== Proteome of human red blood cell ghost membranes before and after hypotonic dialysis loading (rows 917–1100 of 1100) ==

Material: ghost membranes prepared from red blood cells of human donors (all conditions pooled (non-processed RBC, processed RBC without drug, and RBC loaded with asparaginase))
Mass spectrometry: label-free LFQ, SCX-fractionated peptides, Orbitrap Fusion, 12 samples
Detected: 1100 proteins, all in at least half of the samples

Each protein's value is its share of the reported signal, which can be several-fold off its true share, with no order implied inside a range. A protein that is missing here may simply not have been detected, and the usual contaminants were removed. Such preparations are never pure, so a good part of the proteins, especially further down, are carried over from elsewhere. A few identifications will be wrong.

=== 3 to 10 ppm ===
Gene name,Description
ARCN1,Coatomer subunit delta
ARF6,ADP-ribosylation factor 6
ARHGAP1,Rho GTPase-activating protein 1
ARIH2,E3 ubiquitin-protein ligase ARIH2
ARPC1A,Actin-related protein 2/3 complex subunit 1A
ATP11A,Phospholipid-transporting ATPase IH
ATP1B3,Sodium/potassium-transporting ATPase subunit beta-3
ATXN3,Ataxin-3
C3,Complement C3
CLDND1,Claudin domain-containing protein 1
COMT,Catechol O-methyltransferase
CRKL,Crk-like protein
CTTN,Src substrate cortactin
CYB5A,Cytochrome b5
DCAF11,DDB1- and CUL4-associated factor 11
DCTN5,Dynactin subunit 5
DDX3X,ATP-dependent RNA helicase DDX3X
DNASE1L1,Deoxyribonuclease-1-like 1
EIF2B2,Translation initiation factor eIF2B subunit beta
GET4,Golgi to ER traffic protein 4 homolog
GMDS,"GDP-mannose 4,6 dehydratase"
GSPT1/GSPT2,Eukaryotic peptide chain release factor GTP-binding subunit ERF3A
GYG1,Glycogenin-1
GYS1,"Glycogen [starch] synthase, muscle"
HNRNPA1/HNRNPA1L2,Heterogeneous nuclear ribonucleoprotein A1
IDH1,Isocitrate dehydrogenase [NADP] cytoplasmic
ILF2,Interleukin enhancer-binding factor 2
IQGAP1,Ras GTPase-activating-like protein IQGAP1
IQGAP2,Ras GTPase-activating-like protein IQGAP2
LXN,Latexin
MAP4K4,Mitogen-activated protein kinase kinase kinase kinase 4
MINDY3,Ubiquitin carboxyl-terminal hydrolase MINDY-3
MRI1,Methylthioribose-1-phosphate isomerase
MVD,Diphosphomevalonate decarboxylase
MYO1D,Unconventional myosin-Id
NCBP1,Nuclear cap-binding protein subunit 1
NDE1,Nuclear distribution protein nudE homolog 1
NENF,Neudesin
PAFAH1B2,Platelet-activating factor acetylhydrolase IB subunit alpha2
PDE12,"2',5'-phosphodiesterase 12"
PITPNA,Phosphatidylinositol transfer protein alpha isoform
PITPNB,Phosphatidylinositol transfer protein beta isoform
PLD1,Phospholipase D1
PRPS2,Ribose-phosphate pyrophosphokinase 2
PYM1,Partner of Y14 and mago
RALB,Ras-related protein Ral-B
RER1,Protein RER1
RFT1,Man(5)GlcNAc(2)-PP-dolichol translocation protein RFT1
SEPTIN11,Septin-11
SLC3A2,Amino acid transporter heavy chain SLC3A2
SLC44A2,Choline transporter-like protein 2
STX16,Syntaxin-16
SYNGR1,Synaptogyrin-1
TBC1D17,TBC1 domain family member 17
TKT,Transketolase
TMEM14C,Transmembrane protein 14C
VCPIP1,Deubiquitinating protein VCPIP1
VPS28,Vacuolar protein sorting-associated protein 28 homolog
VPS37C,Vacuolar protein sorting-associated protein 37C

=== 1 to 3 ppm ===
Gene,Protein
ABCF1,ATP-binding cassette sub-family F member 1
ACAP2,"Arf-GAP with coiled-coil, ANK repeat and PH domain-containing protein 2"
ACP1,Low molecular weight phosphotyrosine protein phosphatase
AGPAT1,1-acyl-sn-glycerol-3-phosphate acyltransferase alpha
AK1,Adenylate kinase isoenzyme 1
ALG5,Dolichyl-phosphate beta-glucosyltransferase
ANKRD13A,Ankyrin repeat domain-containing protein 13A
AP1M1,AP-1 complex subunit mu-1
ARF4,ADP-ribosylation factor 4
ARPC1B,Actin-related protein 2/3 complex subunit 1B
ATE1,Arginyl-tRNA--protein transferase 1
ATP5F1A,"ATP synthase F(1) complex subunit alpha, mitochondrial"
ATP6AP1,V-type proton ATPase subunit S1
B2M,Beta-2-microglobulin
BOLA2,BolA-like protein 2
CDIPT,CDP-diacylglycerol--inositol 3-phosphatidyltransferase
CHORDC1,Cysteine and histidine-rich domain-containing protein 1
CLCN3,H(+)/Cl(-) exchange transporter 3
CNDP2,Cytosolic non-specific dipeptidase
COLGALT1,Procollagen galactosyltransferase 1
COPB1,Coatomer subunit beta
DHRS7,Dehydrogenase/reductase SDR family member 7
EEA1,Early endosome antigen 1
EFR3A,Protein EFR3 homolog A
EIF2B1,Translation initiation factor eIF2B subunit alpha
EIF2B4,Translation initiation factor eIF2B subunit delta
FBXL20,F-box/LRR-repeat protein 20
FCHO2,F-BAR domain only protein 2
FHOD1,FH1/FH2 domain-containing protein 1
FIBP,Acidic fibroblast growth factor intracellular-binding protein
FKBP15,FK506-binding protein 15
FKBP2,Peptidyl-prolyl cis-trans isomerase FKBP2
GID8,Glucose-induced degradation protein 8 homolog
GMPPB,Mannose-1-phosphate guanylyltransferase catalytic subunit beta
HBM,Hemoglobin subunit mu
HCFC1,Host cell factor 1
HEBP1,Heme-binding protein 1
HINT3,Adenosine 5'-monophosphoramidase HINT3
HNRNPC/HNRNPCL4/HNRNPCL1/…,Heterogeneous nuclear ribonucleoproteins C1/C2
HNRNPF,Heterogeneous nuclear ribonucleoprotein F
HSD17B11,Estradiol 17-beta-dehydrogenase 11
HSPBP1,Hsp70-binding protein 1
HTT,Huntingtin
IDH2,"Isocitrate dehydrogenase [NADP], mitochondrial"
IGHA1,Immunoglobulin heavy constant alpha 1
IGHM,Immunoglobulin heavy constant mu
JAGN1,Protein jagunal homolog 1
LAMP1,Lysosome-associated membrane glycoprotein 1
LAMTOR1,Ragulator complex protein LAMTOR1
LCLAT1,Lysocardiolipin acyltransferase 1
LNPEP,Leucyl-cystinyl aminopeptidase
LRRC47,Leucine-rich repeat-containing protein 47
MANF,Mesencephalic astrocyte-derived neurotrophic factor
MLEC,Malectin
MOGS,Mannosyl-oligosaccharide glucosidase
MPST,3-mercaptopyruvate sulfurtransferase
MRE11,Double-strand break repair protein MRE11
NAPEPLD,N-acyl-phosphatidylethanolamine-hydrolyzing phospholipase D
NARS1,"Asparagine--tRNA ligase, cytoplasmic"
NCAPG,Condensin complex subunit 3
NCAPH,Condensin complex subunit 2
NEDD8,Ubiquitin-like protein NEDD8
NIBAN2,Protein Niban 2
NPEPL1,Probable aminopeptidase NPEPL1
NRDC,Nardilysin
PAAF1,Proteasomal ATPase-associated factor 1
PGLS,6-phosphogluconolactonase
PHKB,Phosphorylase b kinase regulatory subunit beta
POGLUT3,Protein O-glucosyltransferase 3
PRDX3,"Thioredoxin-dependent peroxide reductase, mitochondrial"
PRKACB,cAMP-dependent protein kinase catalytic subunit beta
PSMB8,Proteasome subunit beta type-8
PTPN1,Tyrosine-protein phosphatase non-receptor type 1
PTRH2,"Peptidyl-tRNA hydrolase 2, mitochondrial"
RABGAP1L,Rab GTPase-activating protein 1-like
RABGGTA,Geranylgeranyl transferase type-2 subunit alpha
RBMX/RBMXL1,"RNA-binding motif protein, X chromosome"
RNF121,E3 ubiquitin ligase RNF121
RPS6KA3,Ribosomal protein S6 kinase alpha-3
RPTOR,Regulatory-associated protein of mTOR
RSPRY1,RING finger and SPRY domain-containing protein 1
S100A6,Protein S100-A6
SEC11A,Signal peptidase complex catalytic subunit SEC11A
SEC61G,Protein transport protein Sec61 subunit gamma
SEPTIN2,Septin-2
SEPTIN8,Septin-8
SERBP1,SERPINE1 mRNA-binding protein 1
SERPINA1,Alpha-1-antitrypsin
SKIC2,Superkiller complex protein 2
SKIC3,Superkiller complex protein 3
SKIC8,Superkiller complex protein 8
SLC12A6,Solute carrier family 12 member 6
SMAD2,Mothers against decapentaplegic homolog 2
SNX22,Sorting nexin-22
SNX8,Sorting nexin-8
SPAG9,C-Jun-amino-terminal kinase-interacting protein 4
SPCS3,Signal peptidase complex subunit 3
SPRYD7,SPRY domain-containing protein 7
SRXN1,Sulfiredoxin-1
STAMBP,STAM-binding protein
STEAP3,Metalloreductase STEAP3
STUB1,E3 ubiquitin-protein ligase CHIP
STX12,Syntaxin-12
SYNE2,Nesprin-2
TLN2,Talin-2
TMCO1,Calcium load-activated calcium channel
TMEM245,Transmembrane protein 245
TMX3,Protein disulfide-isomerase TMX3
TNPO3,Transportin-3
TOR1A,Torsin-1A
TP53I3,Quinone oxidoreductase PIG3
VPS25,Vacuolar protein-sorting-associated protein 25
VPS36,Vacuolar protein-sorting-associated protein 36
VTI1B,Vesicle transport through interaction with t-SNAREs homolog 1B
VTN,Vitronectin
WDFY1,WD repeat and FYVE domain-containing protein 1
XPO4,Exportin-4
ZC3HAV1L,Zinc finger CCCH-type antiviral protein 1-like

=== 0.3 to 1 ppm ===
Gene,Protein name
A2M,Alpha-2-macroglobulin
COPB2,Coatomer subunit beta'
COPZ1,Coatomer subunit zeta-1
CSNK1G1,Casein kinase I isoform gamma-1
HM13,Signal peptide peptidase
STK24,Serine/threonine-protein kinase 24
STX5,Syntaxin-5